PC 14:0_22:5

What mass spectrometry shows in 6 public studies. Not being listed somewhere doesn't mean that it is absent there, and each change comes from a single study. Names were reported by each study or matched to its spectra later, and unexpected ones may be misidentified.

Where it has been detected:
* skeletal muscle (Danio rerio) [1 study]
* blood plasma (Homo sapiens) [1 study]
* MCF-7 cells (Homo sapiens) [1 study]
* T-47D cells (Homo sapiens) [1 study]
* A549 cells (Homo sapiens) [1 study]
* bone marrow-derived macrophages (Mus musculus) [1 study]
* white adipose tissue (Myotis lucifugus) [1 study]

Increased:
* bone marrow-derived macrophages from male C57BL/6J mice; TLR3 ligand (48 h) vs no ligand, both preloaded with acetylated LDL: 1.7x (n=4)
* bone marrow-derived macrophages from male C57BL/6J mice; TLR9 ligand (48 h) vs no ligand, both preloaded with acetylated LDL: 1.7x (n=4)
* bone marrow-derived macrophages differentiated in culture from C57BL/6J mice; TLR3 ligand (24 h) vs untreated: 3.3x (n=4)
* bone marrow-derived macrophages differentiated in culture from C57BL/6J mice; TLR4 ligand (24 h) vs untreated: 2x (n=4)
* bone marrow-derived macrophages differentiated in culture from C57BL/6J mice; TLR3 ligand (48 h) vs untreated: 3.8x (n=4)
* bone marrow-derived macrophages differentiated in culture from C57BL/6J mice; TLR4 ligand (48 h) vs untreated: 1.9x (n=4)
* bone marrow-derived macrophages differentiated in culture from C57BL/6J mice; TLR7 ligand (48 h) vs untreated: 1.6x (n=4)
* bone marrow-derived macrophages from C57BL/6J mice; TLR3 ligand (48 h) vs untreated: 3.8x (n=4)
* bone marrow-derived macrophages from C57BL/6J mice; TLR4 ligand (48 h) vs untreated: 2.5x (n=4)
* bone marrow-derived macrophages from C57BL/6J mice; TLR7 ligand (48 h) vs untreated: 2.1x (n=4)
* bone marrow-derived macrophages from C57BL/6J mice; TLR4 ligand (48 h) vs untreated, in MyD88 knockout: 2.9x (n=4)
* bone marrow-derived macrophages from C57BL/6J mice, wild-type; interferon-beta vs untreated: quantified only in IFN-beta (n=4)
* bone marrow-derived macrophages from C57BL/6J mice, IFNAR knockout; TLR4 ligand plus interferon-gamma vs untreated, in IFNAR knockout cells: 1.9x (n=4)